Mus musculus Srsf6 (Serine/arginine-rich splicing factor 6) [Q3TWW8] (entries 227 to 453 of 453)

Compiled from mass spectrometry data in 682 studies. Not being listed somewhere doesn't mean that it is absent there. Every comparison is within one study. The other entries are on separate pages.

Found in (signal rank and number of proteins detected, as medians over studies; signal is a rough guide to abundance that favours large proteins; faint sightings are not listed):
- forebrain | rank 1900 of 7600 (1 study)
- spinal cord | rank 1600 of 5400 (2 studies)
- sublingual gland | rank 1300 of 3900 (1 study)
- granulosa cells | rank 1200 of 3200 (1 study)
- frontal cortex | rank 1600 of 5400 (2 studies, 310 to 2900)
- Hoxb8-derived macrophages | rank 1600 of 5100 (2 studies)
- ear dermis | rank 990 of 2000 (1 study)
- E0771 cells | rank 1700 of 6000 (1 study)
- splenic CD4+ T cells | rank 930 of 1700 (1 study)
- glomerulus | rank 1500 of 4200 (5 studies, 210 to 2100)
- colonic mucus | rank 890 of 1500 (1 study)
- hepatocytes | rank 1700 of 5300 (4 studies, 1200 to 3600)
- KPK cells | rank 1400 of 3700 (1 study)
- liver | rank 1700 of 5100 (74 studies, middle half 990 to 2300)
- mammary xenograft tumor (Homo sapiens with Mus musculus) | rank 2200 of 8100 (1 study)
- neural retina | rank 1900 of 6200 (2 studies, 1700 to 2200)
- heart left ventricle | rank 1700 of 4600 (4 studies, 960 to 3300)
- ML-1 cells | rank 2100 of 7000 (1 study)
- lung neutrophils | rank 1600 of 4000 (2 studies, 650 to 2600)
- retina | rank 1700 of 4500 (9 studies, middle half 1400 to 2000)
- peritoneal mast cells | rank 1700 of 4700 (1 study)
- gastric epithelial cells | rank 1700 of 4400 (1 study)
- peritoneal exudate cells | rank 1800 of 4700 (1 study)
- preosteoclasts | rank 1900 of 5600 (1 study)
- thalamus | rank 2500 of 8800 (1 study)
- B16-F10 cells | rank 2300 of 7400 (1 study)
- inhibitory forebrain neurons | rank 1600 of 3800 (1 study)
- muscle | rank 1600 of 3500 (2 studies, 1500 to 1600)
- heart | rank 1800 of 4400 (16 studies, middle half 1300 to 2300)
- kidney tubules | rank 2100 of 6100 (2 studies, 1400 to 2800)
- liver endothelial cells | rank 1700 of 4100 (1 study)
- submandibular gland | rank 1700 of 3900 (1 study)
- activated B cells | rank 2400 of 7800 (2 studies, 710 to 4200)
- reticulocytes | rank 1300 of 2000 (1 study)
- sperm | rank 1700 of 3400 (2 studies, 1500 to 1800)
- cardiomyocytes | rank 1800 of 3900 (2 studies, 910 to 2600)
- alveolar macrophages | rank 1800 of 4000 (1 study)
- diaphragm | rank 2200 of 6100 (1 study)
- brown adipose tissue | rank 2200 of 6000 (5 studies, 1100 to 2500)
- brain | rank 2200 of 5800 (27 studies, middle half 1200 to 3000)
- subcutaneous white adipose tissue | rank 2300 of 6100 (3 studies, 760 to 2500)
- right atrium | rank 2200 of 5500 (2 studies, 1700 to 2800)
- left atrium | rank 2200 of 5300 (2 studies, 1600 to 2700)
- epididymal white adipose tissue | rank 2300 of 5500 (4 studies, 1400 to 2500)
- pericytes | rank 2200 of 5000 (1 study)
- tendon | rank 1700 of 3000 (2 studies, 980 to 2400)
- olfactory bulb | rank 2300 of 5200 (2 studies, 1700 to 2900)
- lung fibroblasts | rank 2700 of 7100 (1 study)
- cortico-hippocampal neurons | rank 2000 of 4000 (1 study)
- colon epithelial cells | rank 2200 of 4700 (5 studies, 830 to 2900)
- adipose tissue | rank 2600 of 6500 (1 study)
- late 2-cell embryo | rank 2300 of 5200 (2 studies, 2300 to 2400)
- liver sinusoidal endothelial cells | rank 2600 of 6500 (1 study)
- late 1-cell embryo | rank 2400 of 5200 (2 studies, 2000 to 2700)
- cultured hippocampal neurons | rank 2200 of 4400 (1 study)
- MII oocytes | rank 2400 of 5200 (2 studies, 2300 to 2500)
- oocytes and preimplantation embryos | rank 1700 of 2600 (1 study)
- hippocampal CA pyramidal cell layer | rank 2100 of 3800 (1 study)
- hypothalamus | rank 2700 of 6300 (3 studies, 2600 to 3300)
- mixed forebrain culture | rank 2000 of 3300 (1 study)
- hippocampus | rank 2600 of 5200 (23 studies, middle half 1900 to 3000)
- striatum | rank 2900 of 6500 (5 studies, 1700 to 3400)
- synovial fluid cells | rank 2100 of 3100 (1 study)
- brainstem | rank 2600 of 5000 (2 studies, 2000 to 3200)
- glomeruli | rank 3900 of 9700 (1 study)
- right ventricle | rank 2900 of 4900 (3 studies, 1600 to 3000)
- astrocytes | rank 3400 of 6800 (2 studies, 2000 to 4700)
- nucleus accumbens | rank 3100 of 5400 (1 study)
- prefrontal cortex | rank 3200 of 5600 (4 studies, 2900 to 3800)
- retinal progenitor cells | rank 2900 of 4700 (1 study)
- left ventricle | rank 3000 of 4900 (4 studies, 1500 to 3300)
- soleus muscle | rank 3100 of 4900 (2 studies, 2900 to 3400)

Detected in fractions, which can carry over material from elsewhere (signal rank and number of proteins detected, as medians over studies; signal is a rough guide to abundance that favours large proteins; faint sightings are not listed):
- leptotene/zygotene spermatocytes, chromatin | rank 23 of 1700 (1 study)
- C2C12 cells, nucleus | rank 50 of 5800 (1 study)
- embryonic stem cells, chromatin | rank 62 of 3400 (6 studies, 31 to 120)
- pachytene/diplotene/diakinesis spermatocytes, chromatin | rank 54 of 2000 (1 study)
- liver, nucleus | rank 67 of 2800 (1 study)
- early differentiated embryonic stem cells, chromatin | rank 120 of 4200 (1 study)
- C2C12 cells, cytoplasm | rank 170 of 6900 (1 study)
- epiblast stem cells, chromatin | rank 140 of 4000 (1 study)
- stem cells, chromatin | rank 160 of 4300 (1 study)
- brain, RNA-bound proteins (XRNAX) | rank 64 of 670 (1 study)
- forebrain excitatory neurons, nucleus | rank 140 of 2100 (1 study)
- brain, nucleus | rank 170 of 3100 (1 study)
- pluripotent stem cells, chromatin | rank 230 of 5600 (1 study)
- bone marrow, cytoplasm | rank 290 of 7300 (1 study)
- embryonic stem cells, nuclear extract | rank 200 of 3200 (2 studies, 140 to 260)
- MIN6 cells, extracellular vesicles | rank 130 of 1100 (1 study)
- RAW264.7 cells, extracellular vesicles | rank 120 of 930 (1 study)
- small intestinal epithelial cells, cytosol | rank 300 of 4900 (1 study)
- embryonic stem cells, mitotic chromosomes | rank 250 of 3100 (1 study)
- testis, 80S ribosomes | rank 180 of 1300 (1 study)
- liver, nuclear extract | rank 420 of 6500 (1 study)
- retina outer nuclear layer, outer nuclear layer | rank 300 of 3200 (1 study)
- small intestinal epithelial cells, membranes | rank 420 of 6400 (1 study)
- kidney, nuclear extract | rank 480 of 7200 (1 study)
- bone marrow neutrophils, neutrophil extracellular traps | rank 410 of 4600 (1 study)
- mesothelial cells, cytosol | rank 400 of 4200 (1 study)
- embryonic stem cells, nucleus | rank 420 of 4200 (3 studies, 170 to 710)
- iKras PDAC cells, RNA-bound proteins (OOPS interface) | rank 320 of 2200 (1 study)
- embryonic fibroblasts, chromatin gradient fraction 5 | rank 170 of 570 (1 study)
- hepatic stellate cells, membranes | rank 470 of 3900 (1 study)
- cytotoxic T cells, culture medium | rank 250 of 1000 (1 study)
- RAW264.7 cells, exosomes | rank 220 of 790 (1 study)
- mesothelial cells, membranes | rank 600 of 6000 (1 study)
- bone marrow neutrophils, neutrophil extracellular traps (Mus musculus with SFTS virus) | rank 520 of 4200 (1 study)
- brown adipocytes, mitochondria | rank 470 of 3200 (1 study)
- liver, pericentric heterochromatin | rank 380 of 2100 (1 study)
- T-cell blasts, exosomes | rank 480 of 3100 (1 study)
- heart left ventricle, soluble fraction | rank 550 of 3800 (1 study)
- hepatic stellate cells, cytosol | rank 500 of 3100 (1 study)
- bone marrow, membranes | rank 850 of 8500 (1 study)
- GT1-7 cells, mitochondria | rank 540 of 3400 (1 study)
- lung, nuclear extract | rank 860 of 7400 (1 study)
- SCLC cells, extracellular vesicles | rank 530 of 2300 (1 study)
- brain microvessels, microvascular fragments | rank 1100 of 9100 (1 study)
- embryonic fibroblasts, chromatin gradient fraction 4 | rank 520 of 1900 (1 study)
- bone marrow-derived dendritic cells, phagosomes | rank 570 of 2300 (1 study)
- liver, post-nuclear supernatant | rank 780 of 3800 (1 study)
- neocortex, 80S ribosomes | rank 620 of 2200 (1 study)
- J774 macrophages, light membranes | rank 770 of 3100 (1 study)
- MH-S cells, extracellular vesicles | rank 980 of 4300 (1 study)
- cancer-associated fibroblasts, culture medium | rank 930 of 3400 (1 study)
- embryonic fibroblasts, membranes | rank 1000 of 3700 (1 study)
- embryonic stem cells, cytosol | rank 970 of 3300 (1 study)
- spinal cord, insoluble fraction | rank 1000 of 3800 (1 study)
- cerebral cortex, cytosol | rank 2300 of 8200 (1 study)
- hippocampus, cytosol | rank 2300 of 7800 (1 study)

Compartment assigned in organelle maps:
- nucleus | liver, RAW264.7 cells

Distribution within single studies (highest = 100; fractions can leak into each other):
- kidney 100, liver 85, brain 52
- blastocyst 100, morula 62, 8-cell embryo 37, 4-cell embryo 18, down to late 2-cell embryo 12
- microglia 100, BV-2 cells 23, cultured microglia 21
- liver 100, small intestine 98, bone marrow 85, kidney 70, down to skeletal muscle 18
- paw skin 100, dorsal root ganglion 63, dorsal spinal cord 26, sciatic nerve 8
- fractions of 4T1 cells: small extracellular vesicles 100, blebbisomes 28, large extracellular vesicles 22, 2800 g pellet 19, down to motile vesicles 4

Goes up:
- low-quality vs standard-quality feeder layer, medium at 6 h — conditioned medium of lethally irradiated mouse 3T3-J2 fibroblast feeder cells — 3.1-fold (n=3)
- low-quality vs standard-quality feeder layer, medium at 16 h — conditioned medium of lethally irradiated mouse 3T3-J2 fibroblast feeder cells — 2.9-fold (n=3)
- 8-cell embryo vs 4-cell embryo — mouse oocytes and preimplantation embryos — 2.1-fold (n=3)
- Myc knockout vs control — splenic follicular B cells from mice, sorted and activated in culture with anti-IgM and IL-4 for 24 h — 1.6-fold (n=3)
- LmnaG609G/G609G progeria (Mmp13+/+) vs wild type — aortic arch of 10-week-old mice (formalin-fixed, paraffin-embedded) — 1.6-fold (n=5)
- anti-IgM (40 h) vs naive — B cells purified from lymph nodes of adult C57BL/6 mice — 1.7-fold (n=3)
- anti-IgM + anti-CD40 (40 h) vs naive — B cells purified from lymph nodes of adult C57BL/6 mice — 1.8-fold (n=3)
- blastocyst vs full-grown oocyte — blastocysts from C57BL/6J female x PWK/PhJ male mice, cultured in vitro from 8-cell embryos vs full-grown oocytes of C57BL/6J female mice — 35-fold (n=2)
- day 3 vs day 0 of reprogramming, wild-type — mouse embryonic fibroblasts and early iPSC colonies during reprogramming with Yamanaka factors — 1.9-fold (n=3)
- hypoxia (10% O2) 48 h vs normoxia — mouse HL-1 cardiomyocyte cells — 1.6-fold (n=3)
- wild-type Citrobacter rodentium infection vs uninfected — intestinal epithelial cells isolated from the colon of mice — 1.5-fold (n=2)
- unilateral ureteral obstruction vs sham operation — kidney of adult mice — 2.8-fold (n=5)
- young plasma sEV injection vs PBS injection — kidney of 21-month-old male C57BL/6J mice — 1.4-fold (n=4)
- MYC-driven hepatocellular carcinoma (MYC on) vs normal liver (MYC off) — liver of LAP-tTA/tetO-MYC mice — 1.7-fold (n=9)
- IL-4 vs untreated — cultured primary mouse mast cells — 1.6-fold (n=4)
- IgE and IL-4 vs untreated — cultured primary mouse mast cells — 1.7-fold (n=4)
- IL-4 and IL-33 vs untreated — cultured primary mouse mast cells — 1.7-fold (n=4)
- IgE, IL-4 and IL-33 vs untreated — cultured primary mouse mast cells — 1.6-fold (n=4)
- osmotic stress (sucrose 450 mosm/L, 24 h) vs control medium, both mock transfected — mouse embryonic fibroblast (MEF) cells — 1.5-fold (n=5)
- morula vs 8-cell embryo — mouse oocytes and preimplantation embryos — 1.6-fold (n=3)
- valinomycin vs vehicle — mouse NIH-3T3 fibroblasts — 1.9-fold (n=3)
- 24 h 2D culture of primary hepatocytes vs whole liver — primary hepatocytes isolated from liver of adult male C57BL/6NTac mice and 2D-cultured vs liver of adult male C57BL/6NTac mice — 2.1-fold (n=8)
- Ube2h conditional knockout (Vav1-Cre) vs wild type — sorted blood reticulocytes of mice — 1.3-fold (n=3)
- Maea conditional knockout (Vav1-Cre) vs wild type — sorted blood reticulocytes of mice — 1.5-fold (n=2)
- spared nerve injury vs sham surgery, 14 days after — sciatic nerve of 4-week-old male mice — 1.6-fold (n=6)

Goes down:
- trametinib plus nintedanib (3 days) vs untreated — secreted proteins in concentrated culture supernatant of mouse 9091 pancreatic cancer cells — 2.4-fold (n=3)
- 4 weeks vs 1 week of age — brain of C57BL/6J mice — 1.9-fold (n=9)
- C. rodentium-attached vs non-attached cells, wild-type infection at 6 dpi — EpCAM+ colonic epithelial cells sorted from distal colon of C57BL/6 mice — 1.3-fold (n=3)
- C. rodentium-attached vs non-attached cells, CRM12 infection at 6 dpi — EpCAM+ colonic epithelial cells sorted from distal colon of C57BL/6 mice — 1.4-fold (n=3)
- high-fat diet-induced obesity vs chow-fed control — inguinal white adipose tissue of adult male C57BL/6J mice — 1.6-fold (n=5)
- 4 weeks vs 1 week of age — kidney of C57BL/6J mice — 1.9-fold (n=10)
- postnatal day 1 vs embryonic day 15.5, wild type — whole lenses of postnatal day 1 C57BL/6J mice vs whole lenses of embryonic day 15.5 C57BL/6J mice — 1.5-fold (n=3)
- postnatal day 30 vs postnatal day 1, wild type — whole lenses of postnatal day 30 C57BL/6J mice vs whole lenses of postnatal day 1 C57BL/6J mice — 1.5-fold (n=3)
- SEKI melanoma xenograft cachexia vs tumour-free controls, females — liver of BALB/c nude mice — 1.4-fold (n=2)
- postnatal day 15 vs day 10 — oocytes isolated from mouse ovaries — 3.3-fold (n=6)

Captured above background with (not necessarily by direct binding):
- UV cross-linked vs non-cross-linked, wild type — RNA-bound peptides from brain cells of 12-week-old wild-type and R6/2 Huntington's disease model mice — 99-fold (n=5)
- UV cross-linked vs non-cross-linked, R6/2 model — RNA-bound peptides from brain cells of 12-week-old wild-type and R6/2 Huntington's disease model mice — 140-fold (n=5)
- IRSp53-GFP pull-down vs GFP alone, both untreated — anti-GFP pull-downs from mouse CAD cells — 16-fold (n=5)
- TRF2 ChIP vs IgG ChIP — ChIP pull-downs of crosslinked chromatin from mouse R1E embryonic stem cells — 2.8-fold (n=4)
- EED pull-down vs control IgG — co-immunoprecipitations from wild-type mouse embryonic stem cells — 12-fold (n=3)
- EU-labelled vs no-EU control, 2 h of NANOG degradation — EU-RNA click-chemistry pull-downs from mouse embryonic stem cells — 2.3-fold (n=3)
- KLF5 antibody pull-down vs IgG control — anti-KLF5 and control IgG immunoprecipitations from mouse E14 embryonic stem cells — 3-fold (n=3)
- GR ChIP vs IgG ChIP, low-fat diet — anti-GR chromatin pull-downs from liver of mice on a low-fat diet vs anti-IgG chromatin pull-downs from liver of mice on a low-fat diet — quantified only in LF GR (n=3)
- TRF2 ChIP vs IgG ChIP — ChIP pull-downs of crosslinked chromatin from mouse liver — 5-fold (n=4)
- pSer2-RNAPII pull-down vs IgG control — anti-pSer2-RNAPII immunoprecipitates from mouse embryonic fibroblasts vs anti-IgG control immunoprecipitates from mouse embryonic fibroblasts — quantified only in pSer2-RNAPII IP (n=3)
- TRAK RNA probe pull-down vs FLUC RNA probe pull-down — lysates of differentiated mouse Neuro-2a cells — 2.4-fold (n=4)
- wild-type SFPQ pull-down vs empty vector — co-immunoprecipitations from mouse N2A cells expressing HA-tagged human SFPQ variants or empty vector — 2.3-fold (n=4)
- altSFPQ pull-down vs empty vector — co-immunoprecipitations from mouse N2A cells expressing HA-tagged human SFPQ variants or empty vector — 2.1-fold (n=4)
- Malat1 fragment 11 pull-down vs control RNA pull-down — RNA pull-downs from nuclear extract of mouse NSC-34 cells — 2.9-fold (n=2)
- FLAG-Trnp1 pull-down vs untagged Trnp1 control — anti-FLAG pull-downs from nuclear extracts of mouse P19 cells expressing Trnp1 — 2-fold (n=3)
- 5' cap ssRNA vs 5' hydroxyl ssRNA — nucleic acid affinity pull-downs from lysates of mouse RAW 264.7 macrophages — 2.3-fold (n=4)
- 5' cap0 ssRNA vs 5' hydroxyl ssRNA — nucleic acid affinity pull-downs from lysates of mouse RAW 264.7 macrophages — 7.5-fold (n=4)
- KLF5 antibody pull-down vs IgG control — anti-KLF5 and control IgG immunoprecipitations from mouse trophoblast stem cells — quantified only in TSC KLF5 (n=3)

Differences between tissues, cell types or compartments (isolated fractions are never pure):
- MoVes vs small EVs — extracellular vesicles from mouse 4T1 breast cancer cells — 24-fold lower (n=3)
- pericentric heterochromatin vs whole nuclei, brain — Mus musculus brain — 450-fold lower (n=3)
- brain capillary fraction vs whole brain lysate — Mus musculus — 2.7-fold higher (n=4)
- isolated brain endothelial cells vs full brain tissue — Mus musculus — 5.1-fold higher (n=4)
- GFP-positive interneurons vs GFP-negative cells, both sham — Mus musculus — 2.2-fold higher (n=6)
- dentate gyrus granule cells vs CA pyramidal cells — Mus musculus — 3.2-fold higher (n=2)
- dorsal spinal cord vs dorsal root ganglia — Mus musculus — 2.4-fold lower (n=6)
- kidney vs brain — Mus musculus — 1.9-fold higher (n=2)
- liver vs brain — Mus musculus — 1.6-fold higher (n=2)
- pericentric heterochromatin vs whole nuclei, liver — Mus musculus liver — 8-fold lower (n=3)
- lung vs liver, ZT7 — Mus musculus nuclear extract — 2.5-fold lower (n=3)
- nucleus vs whole cell input — mouse neural stem cells — 1.6-fold higher (n=4)
- outer nuclear layer vs photoreceptor segments, in control mice — Mus musculus — 8.4-fold higher (n=6)
- TIS vs parental cell lysate — Mus musculus T-cell blasts — 6.2-fold lower (n=3)
- exosomes vs parental cell lysate — Mus musculus T-cell blasts — 1.6-fold higher (n=3)
- TIS vs parental cell lysate — Mus musculus T-cell blasts — 2.7-fold lower (n=3)
- exosomes vs parental cell lysate — Mus musculus T-cell blasts — 1.9-fold lower (n=3)

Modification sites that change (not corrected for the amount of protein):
- S122 phosphorylation (Q3TWW8): 450 mOsm/l medium vs 350 mOsm/l control, both at 37 °C — quiescent primary lung fibroblasts from mice, grown to confluence in culture — 1.5-fold lower (n=2)
- S23 phosphorylation (Q3TWW8): cisplatin (5 µM, 4 h) vs untreated — mouse embryonic stem cells grown in SILAC medium — 1.5-fold higher (n=6)
- S23 phosphorylation (Q3TWW8): etoposide (0.5 µM, 4 h) vs untreated — mouse embryonic stem cells grown in SILAC medium — 3.5-fold higher (n=2)
- S265 phosphorylation (Q3TWW8): chronic insulin vs untreated, both insulin-stimulated — mouse 3T3-L1 adipocytes differentiated in culture — 1.6-fold higher (n=4)
- S276 and/or S278 and/or S280 phosphorylation (Q3TWW8): pilocarpine-induced status epilepticus vs mock treatment, both 4 h after, diazepam given to both — hippocampus of adult male C57BL/6N mice — 1.3-fold higher (n=4)
- S297 phosphorylation (Q3TWW8): JAK2 V617F vs wild-type JAK2, both untreated — mouse Ba/F3 pro-B cells expressing JAK2 — 2.1-fold higher (n=4)
- S297 phosphorylation (Q3TWW8): Ybx1 shRNA knockdown vs non-targeting shRNA — mouse Ba/F3 pro-B cells expressing JAK2 V617F — 1.9-fold higher (n=4)
- S299 phosphorylation (Q3TWW8): LY2090314 (100 nM, 20 min) vs DMSO — mouse 3T3-L1 adipocytes differentiated in culture — 1.6-fold higher (n=4)
- S299 phosphorylation (Q3TWW8): insulin (100 nM, 10 min) vs no insulin, in control cells — mouse 3T3-L1 adipocytes differentiated in culture — 1.6-fold higher (n=6)
- S299 phosphorylation (Q3TWW8): JAK2 V617F vs wild-type JAK2, both untreated — mouse Ba/F3 pro-B cells expressing JAK2 — 1.9-fold higher (n=4)
- S299 phosphorylation (Q3TWW8): Ybx1 shRNA knockdown vs non-targeting shRNA — mouse Ba/F3 pro-B cells expressing JAK2 V617F — 2-fold higher (n=4)
- S303 phosphorylation (Q3TWW8): chronic insulin vs untreated, both insulin-stimulated — mouse 3T3-L1 adipocytes differentiated in culture — 1.6-fold higher (n=4)
- S303 phosphorylation (Q3TWW8): TNF vs untreated, both unstimulated — mouse 3T3-L1 adipocytes differentiated in culture — 1.5-fold higher (n=4)
- S303 phosphorylation (Q3TWW8): 32 °C vs 37 °C, both in 350 mOsm/l medium — quiescent primary lung fibroblasts from mice, grown to confluence in culture — 1.4-fold higher (n=2)
- S310 phosphorylation (Q3TWW8): dexamethasone vs untreated, both insulin-stimulated — mouse 3T3-L1 adipocytes differentiated in culture — 3.6-fold higher (n=4)
- S310 phosphorylation (Q3TWW8): Ybx1 shRNA knockdown vs non-targeting shRNA — mouse Ba/F3 pro-B cells expressing JAK2 V617F — 1.5-fold higher (n=4)
- S314 phosphorylation (Q3TWW8): JAK2 V617F vs wild-type JAK2, both untreated — mouse Ba/F3 pro-B cells expressing JAK2 — 1.9-fold lower (n=4)
- S316 phosphorylation (Q3TWW8): JAK2 V617F vs wild-type JAK2, both untreated — mouse Ba/F3 pro-B cells expressing JAK2 — 1.9-fold lower (n=4)
- S45 phosphorylation (Q3TWW8): P301S (PS19) tauopathy model vs wild type — brain (anterior left hemisphere) of mice — 1.5-fold lower (n=4)
- S45 phosphorylation (Q3TWW8): 450 mOsm/l medium vs 350 mOsm/l control, both at 37 °C — quiescent primary lung fibroblasts from mice, grown to confluence in culture — 1.9-fold lower (n=2)
- S45 phosphorylation (Q3TWW8): Fgfr2 lacking exon 18 fused to Bicc1 vs full-length Fgfr2 fused to Bicc1 — mouse NMuMG mammary epithelial cells stably expressing the indicated construct — 2.3-fold lower (n=3)
- S57 phosphorylation (Q3TWW8): chronic insulin vs untreated, both insulin-stimulated — mouse 3T3-L1 adipocytes differentiated in culture — 1.8-fold higher (n=4)